## Pseudomonas putida Aerotaxis receptor Aer-2 (aer-2)

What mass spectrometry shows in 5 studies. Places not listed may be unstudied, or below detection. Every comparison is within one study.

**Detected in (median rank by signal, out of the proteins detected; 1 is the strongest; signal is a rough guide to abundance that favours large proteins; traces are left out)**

- cultured cells — no. 1000 of 1900 (5 studies, 920 to 1300)

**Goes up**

- 48 h vs 8 h in deepwell plates, in Pseudomonas putida KT2440 engineered strain 2595: 1.6x (n=3)

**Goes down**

- fleQ deletion vs parent strain, in engineered Pseudomonas putida KT2440 strain 2162 cells: quantified only in parent 2162 (n=4)
- evolved strain LSM1 vs parental strain JE3692, both in glucose minimal medium, in cells of engineered Pseudomonas putida KT2440 strains: 8.6x (n=4)
- evolved strain LSM1 vs parental strain JE3692, both in high sugar mixture medium, in cells of engineered Pseudomonas putida KT2440 strains: 5.2x (n=4)
- 1 g/L isoprenol vs no isoprenol, in Pseudomonas putida KT2440 carrying an empty vector: 4x (n=4)